# CL 78:7

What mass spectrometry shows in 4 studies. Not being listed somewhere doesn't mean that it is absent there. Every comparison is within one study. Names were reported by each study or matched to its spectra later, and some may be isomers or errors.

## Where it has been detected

A375 cells (Homo sapiens)	1 study
RCC4 cells (Homo sapiens)	1 study
kidney (Mus musculus)	1 study

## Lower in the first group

human A375 melanoma cells | ranolazine vs no ranolazine, in vemurafenib-resistant cells | 1.9× (n=4)
left supraspinatus muscle of rats | 60 days after rotator cuff tear vs before tear | 1.6× (n=5)